# Proteins co-purifying with FLAG-tagged RSK3 from human 293GP cells, compared with an empty FLAG vector pull-down

RSK3 (RPS6KA2) is a serine/threonine kinase of the p90 ribosomal S6 kinase family, which ERK1 and ERK2 activate. In human mammary epithelial cells it counteracts TGFβ-induced senescence, apparently by slowing proteasome-mediated degradation of IκBα and so dampening NF-κB signalling. To find its binding partners, HEK293-derived 293GP packaging cells were transiently transfected with FLAG-tagged RSK3 or the empty FLAG vector. Complexes were captured on anti-FLAG beads and identified by label-free mass spectrometry.

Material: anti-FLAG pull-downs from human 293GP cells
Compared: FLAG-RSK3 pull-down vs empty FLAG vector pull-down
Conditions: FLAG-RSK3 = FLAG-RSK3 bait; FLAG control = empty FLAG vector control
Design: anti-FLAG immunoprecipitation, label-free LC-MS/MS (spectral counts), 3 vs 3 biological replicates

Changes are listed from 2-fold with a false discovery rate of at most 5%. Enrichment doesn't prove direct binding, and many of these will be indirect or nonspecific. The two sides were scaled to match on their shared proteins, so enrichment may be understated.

Of 1162 proteins compared, 252 were enriched.

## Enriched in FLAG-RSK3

| gene | fold change | same direction in | q |
| --- | --- | --- | --- |
| USP9X | 56-fold | 3/3 | 0.0003 |
| GOPC | 43-fold | 3/3 | 0.001 |
| CEP170 | 40-fold | 3/3 | 0.0007 |
| MAPK1 | 32-fold | 3/3 | 0.0006 |
| ATP1A1 | 22-fold | 3/3 | 0.001 |
| IRS4 | 19-fold | 3/3 | 0.002 |
| RPN1 | 17-fold | 3/3 | 0.002 |
| YTHDC2 | 16-fold | 3/3 | 0.002 |
| YWHAQ | 16-fold | 3/3 | 0.002 |
| PPP6R3 | 15-fold | 3/3 | 0.001 |
| MSH6 | 14-fold | 3/3 | 0.005 |
| PRKDC | 14-fold | 3/3 | 0.006 |
| MAPK3 | 13-fold | 3/3 | 0.006 |
| RBBP7 | 13-fold | 3/3 | 0.008 |
| DNAJA2 | 12-fold | 3/3 | 0.005 |
| HSPH1 | 12-fold | 3/3 | 0.001 |
| B3KM81 | 11-fold | 3/3 | 0.007 |
| HSPA4 | 10-fold | 3/3 | 0.002 |
| PSMD2 | 10-fold | 3/3 | 0.001 |
| SEC61A1 | 10-fold | 3/3 | 0.009 |
| KIF2A | 9.8-fold | 3/3 | 0.009 |
| CAD | 9.1-fold | 3/3 | 0.01 |
| PSMD7 | 8.8-fold | 3/3 | 0.01 |
| PRKACA | 8.8-fold | 3/3 | 0.01 |
| DNAJC7 | 8.5-fold | 3/3 | 0.006 |
| CCT7 | 8.2-fold | 3/3 | 0.003 |
| PSMD1 | 8.2-fold | 3/3 | 0.003 |
| AKAP8L | 7.5-fold | 3/3 | 0.007 |
| PSMA7 | 7.5-fold | 3/3 | 0.02 |
| PSMB5 | 7.4-fold | 3/3 | 0.02 |
| RAD50 | 7.3-fold | 3/3 | 0.02 |
| TUBB4A | 6.9-fold | 3/3 | 0.004 |
| ATP5F1B | 6.6-fold | 3/3 | 0.03 |
| EIF2AK3 | 6.5-fold | 3/3 | 0.03 |
| EFTUD2 | 6.3-fold | 3/3 | 0.03 |
| PSMB3 | 6.2-fold | 3/3 | 0.04 |
| CAPZB | 6.2-fold | 3/3 | 0.04 |
| PSMC3 | 6.1-fold | 3/3 | 0.04 |
| FGFR1 | 6.1-fold | 3/3 | 0.01 |
| TUBB4B | 6.1-fold | 3/3 | 0.004 |
| CCT5 | 6-fold | 3/3 | 0.004 |
| PPP6C | 6-fold | 3/3 | 0.006 |
| RUVBL2 | 5.8-fold | 3/3 | 0.004 |
| PSMB2 | 5.8-fold | 3/3 | 0.05 |
| SSR4 | 5.7-fold | 3/3 | 0.05 |
| QPCTL | 5.6-fold | 3/3 | 0.01 |
| HDAC2 | 5.4-fold | 3/3 | 0.02 |
| TUBB2B | 5.4-fold | 3/3 | 0.005 |
| RPS6KA2 | 5.4-fold | 3/3 | 0.0006 |
| HSP90AA1 | 5.3-fold | 3/3 | 0.005 |
| KPNB1 | 5.2-fold | 3/3 | 0.01 |
| YWHAE | 5.2-fold | 3/3 | 0.01 |
| TUBB | 5.1-fold | 3/3 | 0.0007 |
| CKAP5 | 5.1-fold | 3/3 | 0.02 |
| GLUD1 | 5.1-fold | 3/3 | 0.01 |
| CDC37 | 4.9-fold | 3/3 | 0.02 |
| ARL1 | 4.9-fold | 3/3 | 0.02 |
| GEMIN4 | 4.9-fold | 3/3 | 0.01 |
| EEF1A1 | 4.8-fold | 3/3 | 0.003 |
| TIMM50 | 4.6-fold | 3/3 | 0.02 |
| BAG2 | 4.6-fold | 3/3 | 0.02 |
| NTPCR | 4.6-fold | 3/3 | 0.03 |
| RUVBL1 | 4.5-fold | 3/3 | 0.007 |
| TUBA1C | 4.4-fold | 3/3 | 0.03 |
| TUBA1A | 4.4-fold | 3/3 | 0.02 |
| CCT8 | 4.2-fold | 3/3 | 0.007 |
| ATAD3A | 4.1-fold | 3/3 | 0.04 |
| SLC25A3 | 4.1-fold | 3/3 | 0.02 |
| TUBA1B | 4-fold | 3/3 | 0.001 |
| MCM3 | 3.9-fold | 3/3 | 0.02 |
| PSMD3 | 3.8-fold | 3/3 | 0.03 |
| HNRNPF | 3.8-fold | 3/3 | 0.01 |
| ANKRD28 | 3.8-fold | 3/3 | 0.02 |
| TARDBP | 3.7-fold | 3/3 | 0.04 |
| HSP90AB1 | 3.6-fold | 3/3 | 0.004 |
| CCT6A | 3.6-fold | 3/3 | 0.02 |
| ATP5F1A | 3.5-fold | 3/3 | 0.02 |
| NEFL | 3.4-fold | 3/3 | 0.04 |
| D6RCD7 | 3.2-fold | 3/3 | 0.006 |
| CCT3 | 3.2-fold | 3/3 | 0.01 |
| SLC25A5 | 3.1-fold | 3/3 | 0.006 |
| DDB1 | 3.1-fold | 3/3 | 0.01 |
| CCT2 | 2.9-fold | 3/3 | 0.01 |
| HSPA8 | 2.7-fold | 3/3 | 0.004 |
| PHGDH | 2.7-fold | 3/3 | 0.04 |
| CCT4 | 2.7-fold | 3/3 | 0.04 |
| TCP1 | 2.6-fold | 3/3 | 0.02 |
| HSPA1A/HSPA1B | 2.6-fold | 3/3 | 0.005 |

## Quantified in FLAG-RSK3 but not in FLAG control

| gene | replicates detected |
| --- | --- |
| ZMYM2 | 3/3 |
| DICER1 | 3/3 |
| ZBTB21 | 3/3 |
| DNAJA1 | 3/3 |
| UBR5 | 3/3 |
| ANK3 | 3/3 |
| AIFM1 | 3/3 |
| ZNF318 | 3/3 |
| POLR2B | 3/3 |
| ATG2B | 3/3 |
| WASHC2A | 3/3 |
| PPP6R2 | 3/3 |
| LTN1 | 3/3 |
| IPO7 | 3/3 |
| PDCD6IP | 3/3 |
| KDM1A | 3/3 |
| ARHGAP21 | 3/3 |
| RCN2 | 3/3 |
| ATP2A2 | 3/3 |
| CSNK2B | 3/3 |
| SEC16A | 3/3 |
| TCF25 | 3/3 |
| IPO4 | 3/3 |
| SNX27 | 3/3 |
| EMD | 3/3 |
| PSD3 | 3/3 |
| SCRIB | 3/3 |
| GPRASP2 | 3/3 |
| ASPM | 3/3 |
| HUWE1 | 3/3 |
| SORT1 | 3/3 |
| WASHC5 | 3/3 |
| CNNM3 | 3/3 |
| XPOT | 3/3 |
| TUBB6 | 3/3 |
| DMXL2 | 3/3 |
| GTF3C3 | 3/3 |
| WDR6 | 3/3 |
| KIAA1033 | 3/3 |
| MAGED1 | 3/3 |
| PSMD6 | 3/3 |
| WEE1 | 3/3 |
| FASTKD5 | 3/3 |
| GANAB | 3/3 |
| EPS15 | 3/3 |
| NUBP2 | 3/3 |
| KIAA0232 | 3/3 |
| SPTLC1 | 3/3 |
| POLD3 | 3/3 |
| RPAP1 | 3/3 |
| WDCP | 3/3 |
| SETX | 3/3 |
| PSMC1 | 3/3 |
| NUP155 | 3/3 |
| IRAK1 | 3/3 |
| GTSE1 | 3/3 |
| ROCK2 | 3/3 |
| PPP6R1 | 3/3 |
| PSMC2 | 3/3 |
| ERF | 3/3 |
| XPO1 | 3/3 |
| IQCB1 | 3/3 |
| FARSA | 3/3 |
| FAM193A | 3/3 |
| KIF1A | 3/3 |
| WAPL | 3/3 |
| CSNK2A1 | 3/3 |
| PSMD11 | 3/3 |
| PSMC4 | 3/3 |
| NHERF2 | 3/3 |
| SLC25A11 | 3/3 |
| MYCBP2 | 3/3 |
| SHROOM3 | 3/3 |
| DGCR2 | 3/3 |
| IARS2 | 3/3 |
| FANCI | 3/3 |
| SHROOM1 | 3/3 |
| ZSWIM8 | 3/3 |
| PSMD12 | 3/3 |
| B3KW50 | 3/3 |
| NUP160 | 3/3 |
| CDIPT | 3/3 |
| SAMHD1 | 3/3 |
| MAGED2 | 3/3 |
| PRKAG1 | 3/3 |
| STUB1 | 3/3 |
| PTPN14 | 3/3 |
| NUP188 | 3/3 |
| ILVBL | 3/3 |
| PSMC5 | 3/3 |
| PSMB1 | 3/3 |
| UBE3C | 3/3 |
| ESYT2 | 3/3 |
| PSMA1 | 3/3 |
| TRIM41 | 3/3 |
| COPB2 | 3/3 |
| BUB1B | 3/3 |
| DNAJC16 | 3/3 |
| PASK | 3/3 |
| COPB1 | 3/3 |
| UGGT1 | 3/3 |
| CSNK2A2 | 3/3 |
| ENTR1 | 3/3 |
| TECR | 3/3 |
| AKAP8 | 3/3 |
| AHSA1 | 3/3 |
| ERBIN | 3/3 |
| ICMT | 3/3 |
| HTATSF1 | 3/3 |
| RGS12 | 3/3 |
| COQ8A | 3/3 |
| TUBB3 | 3/3 |
| PSMA2 | 3/3 |
| DHCR24 | 3/3 |
| NISCH | 3/3 |
| ARAF | 3/3 |
| ELP1 | 3/3 |
| NUP93 | 3/3 |
| TUBG1 | 3/3 |
| RPS27 | 3/3 |
| GCN1L1 | 3/3 |
| TBK1 | 3/3 |
| GTF3C1 | 3/3 |
| GCDH | 3/3 |
| HSPA4L | 3/3 |
| AKAP11 | 3/3 |
| MYO9A | 3/3 |
| HAX1 | 3/3 |
| SEC13 | 3/3 |
| MMS19 | 3/3 |
| COPA | 3/3 |
| CBWD1 | 3/3 |
| PSMD14 | 3/3 |
| PELO | 3/3 |
| EEF2K | 3/3 |
| NDUFS3 | 3/3 |
| ZFYVE16 | 3/3 |
| PSMD8 | 3/3 |
| POLD2 | 3/3 |
| GTF3C4 | 3/3 |
| SRPRB | 3/3 |
| GDI2 | 3/3 |
| MRE11 | 3/3 |
| USP11 | 3/3 |
| HK2 | 3/3 |
| POLD1 | 3/3 |
| HLA-B | 3/3 |
| PANK4 | 3/3 |
| PSMC6 | 3/3 |
| HECTD1 | 3/3 |
| SLC25A13 | 3/3 |
| WDR45 | 3/3 |
| MAST2 | 3/3 |
| PPARGC1B | 3/3 |
| ATP5F1C | 3/3 |
| CANX | 3/3 |
| IGBP1 | 3/3 |
| FAF2 | 3/3 |
| PFAS | 3/3 |
| USP7 | 3/3 |
| PSEN2 | 3/3 |
| TARBP2 | 3/3 |
| RICTOR | 3/3 |
| IQGAP2 | 3/3 |

ERK2 (MAPK1) and ERK1 (MAPK3), the kinases that activate RSK, are among the most strongly enriched proteins. Several 19S proteasome regulatory subunits (PSMD1, PSMD2, PSMD7, PSMC3) and a group of chaperones (HSPH1, HSPA4, DNAJA1, DNAJA2) also co-purify with the bait. RSK3 was overexpressed in a kidney-derived packaging line rather than in mammary cells, so some partners may be indirect or reflect chaperone handling of the overexpressed protein.